## DIPK1C Divergent protein kinase domain 1C in Homo sapiens [Q0P6D2]

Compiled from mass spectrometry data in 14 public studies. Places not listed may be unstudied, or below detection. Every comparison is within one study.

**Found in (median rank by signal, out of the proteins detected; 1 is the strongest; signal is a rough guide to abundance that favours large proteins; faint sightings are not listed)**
- lens capsule: rank 110 of 680 (2 studies, 71 to 160)
- vitreous humor: rank 360 of 560 (1 study)
- aqueous humor: rank 650 of 1500 (2 studies, 390 to 910)
- cerebrospinal fluid: rank 640 of 1200 (7 studies, 400 to 1000)

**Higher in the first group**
- human ReNcell neural stem cells differentiated into neurons | day 8 vs day 0 of neuronal induction, 2D culture | 1.7-fold (n=2)
- human ReNcell neural stem cells differentiated into neurons | day 18 vs day 0 of neuronal induction, 2D culture | 1.4-fold (n=2)
- human ReNcell neural stem cells differentiated into neurons | day 3 vs day 0 of neuronal induction, 3D culture | 2.3-fold (n=2)
- human ReNcell neural stem cells differentiated into neurons | day 8 vs day 0 of neuronal induction, 3D culture | 2.7-fold (n=2)
- human ReNcell neural stem cells differentiated into neurons | day 18 vs day 0 of neuronal induction, 3D culture | 2.8-fold (n=2)

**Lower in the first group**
- cerebrospinal fluid from human patients | subarachnoid hemorrhage vs control | 4.6-fold (n=4)

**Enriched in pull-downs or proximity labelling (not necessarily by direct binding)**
- human cerebrospinal fluid peptides in the flow-through of mixed-mode anion exchange glycopeptide enrichment | nanoparticle set B enrichment vs no nanoparticles | 4.5-fold (n=2)